== Fam207a, Protein FAM207A in Mus musculus ==

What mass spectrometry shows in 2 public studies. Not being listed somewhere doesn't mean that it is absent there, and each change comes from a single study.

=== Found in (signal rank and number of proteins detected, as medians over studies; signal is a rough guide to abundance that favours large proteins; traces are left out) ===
• B cells — #5200 of 7500 (1 study)

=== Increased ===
• splenic CD23+ B cells from mice, purified and stimulated in vitro | TLR9 ligand added vs none, in wild-type B cells stimulated with anti-IgM and anti-CD40 | 1.3x (n=4)

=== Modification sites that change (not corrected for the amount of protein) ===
• S38 phosphorylation (Q8C660): quiescent primary lung fibroblasts from mice, grown to confluence in culture | 450 mOsm/l medium vs 350 mOsm/l control, both at 37 °C | 1.7x lower (n=2)
• S38 phosphorylation (Q8C660): quiescent primary lung fibroblasts from mice, grown to confluence in culture | 32 °C vs 37 °C, both in 350 mOsm/l medium | 1.8x lower (n=2)